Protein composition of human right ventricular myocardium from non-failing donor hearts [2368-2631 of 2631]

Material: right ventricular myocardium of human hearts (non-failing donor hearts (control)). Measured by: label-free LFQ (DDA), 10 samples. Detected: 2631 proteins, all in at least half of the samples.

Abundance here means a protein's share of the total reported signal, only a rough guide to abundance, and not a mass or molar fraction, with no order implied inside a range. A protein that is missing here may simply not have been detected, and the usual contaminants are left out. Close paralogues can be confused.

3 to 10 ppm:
* AARS2
* ABCC1
* ACAD11
* ACOX2
* ACP6
* AKAP1
* AP1G1
* AP3D1
* ASL
* ASPSCR1
* ATG7
* ATRN
* BANF1
* BUB3
* BZW1
* CARS1
* CBX1
* CCDC127
* CCDC141
* CHCHD6
* CHKB
* CHMP3
* CKAP4
* CLCC1
* CLEC14A
* CLINT1
* COL1A2
* CRBN
* CTPS1
* CUL4B
* DBN1
* DCTN5
* DCTPP1
* DCUN1D2
* DDX17
* DHRS11
* DMPK
* DNAJB1
* EFNB1
* EFTUD2
* EGLN1
* EIF2A
* ELANE
* EMD
* ENAH
* ENDOG
* ENPEP
* ENPP4/ENPP7
* EOGT
* EXOC5
* FAM114A1
* FAM98C
* FARS2
* FBLN2
* FBLN5
* FBN1
* FERMT3
* FN1
* FUCA1
* GABARAP
* GADD45GIP1
* GAP43
* GATB
* GBF1
* GCLM
* GFPT1
* GGH
* GK/GK3
* GOLIM4
* GSTT2B/GSTT2
* GUSB
* H1-2/H1-4/H1-3
* HBG2/HBG1
* HDDC3
* HGH1
* HNRNPDL
* HPR
* IFIT5
* IGFALS
* IMPDH2
* IQGAP2
* ITGA9
* KLC4
* LAGE3
* LAMA5
* LMOD2
* LTF
* MAGED2
* MAP7D1
* MAPK9
* MAPRE3
* MBNL1/MBNL2
* MCAT
* MIEN1
* MMP24OS
* MMRN2
* MMS19
* MPDU1
* MRPL17
* MRPL22
* MRPL24
* MRPL50
* MRPL55
* MRPS15
* MRPS18A
* MRPS24
* MRPS26
* MTARC1
* MTDH
* MTRF1L
* MVD
* MX1
* MYOF
* NAA10
* NAA25
* NAGA
* NHERF2
* NNMT
* NSUN2
* NUDCD2
* NUDCD3
* NUP93
* NXN
* OGFOD2
* OSGEP
* OTUD6B
* PARL
* PDCD10
* PFDN1
* PGGT1B
* PGPEP1
* PHYKPL
* PIGK
* PIP4K2B
* PLCD1
* PLCL2
* PLD3
* PLXDC2
* PLXNA1
* PMM2
* POFUT2
* POSTN
* PPIH
* PPP6R3
* PRKCA
* PROB1
* PSMB8
* PSMB9
* PUF60
* Q6ZSR9 – Uncharacterized protein FLJ45252
* RAB35
* RAB3A
* RAB3GAP1
* RAB6B
* RAB8A
* RAC2
* RAP2B
* RBX1
* RCSD1
* RDH11
* RELA
* RGN
* RNF14
* RNF7
* RPL4
* RPL5
* RPS11
* RPS15A
* RPS17
* RPS23
* RPS6KA3
* S100A16
* SAE1
* SCN7A
* SCPEP1
* SEC62
* SEL1L
* SEPTIN5
* SF1
* SLC2A1
* SNAP91
* SND1
* SNRPD3
* SNX27
* SNX4
* SPAG7
* SPART
* SPCS2
* SRP54
* SRP72
* STING1
* STX18
* SWAP70
* SYNPO
* TBCEL
* TCEAL3/TCEAL5
* TES
* TIGAR
* TINAGL1
* TJP2
* TNFAIP2
* TNXB
* TOR1AIP1
* TOR1AIP2
* TP53RK
* TPMT
* TPRKB
* TPSB2/TPSAB1/TPSD1
* TRAPPC3
* TRNT1
* TTC19
* UBFD1
* UBQLN2
* UBR3
* UNG
* UQCC4
* UQCC6
* VAC14
* VPS26C
* VPS53
* VWF
* WASL
* WDR44
* XPO7
* YES1

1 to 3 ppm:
* ACBD5
* ACOX3
* AP3S1
* ARIH1
* BID
* BOLA3
* CFAP20
* CLPP
* CSRP2
* CTSH
* DCAF11
* DCAF6
* FBXO40
* FBXO6
* FGF1
* G3BP2
* HDLBP
* LIPE
* MVK
* NINJ1
* OGDHL
* PACS1
* PCDH1
* PCNP
* PEX19
* PIK3R1
* PPIC
* PRTN3
* RAB3GAP2
* RAB8B
* RABGGTB
* RANBP6
* SLC29A1
* TNPO3
* VPS26B
* WDR82

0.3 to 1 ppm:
* MALSU1
* SLC27A3

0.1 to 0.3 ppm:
* MYH11